== Pseudomonas aeruginosa ATP-dependent DNA helicase RecG (recG) ==

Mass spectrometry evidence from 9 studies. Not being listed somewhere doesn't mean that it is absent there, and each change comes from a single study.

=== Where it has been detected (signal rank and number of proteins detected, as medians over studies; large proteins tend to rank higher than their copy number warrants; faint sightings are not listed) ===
• cultured cells (Pseudomonas aeruginosa with Pseudomonas phage WCHPA-P1) — no. 1400 of 3400 (1 study)
• cultured cells (Pseudomonas aeruginosa with Pseudomonas phage phiKZ) — no. 1500 of 3300 (1 study)
• cultured cells — no. 1900 of 3500 (8 studies, middle half 1700 to 2300)

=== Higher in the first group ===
• Pseudomonas aeruginosa UCBPP-PA14 cells in MOPS minimal medium; nutrient-replete growth vs 48 h nitrogen starvation: 2.9x (n=4)

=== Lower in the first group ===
• Pseudomonas aeruginosa clinical isolate LESB58 grown in cation-adjusted Mueller-Hinton broth; hydrogen peroxide (2 h) vs untreated 2 h control: 1.6x (n=4)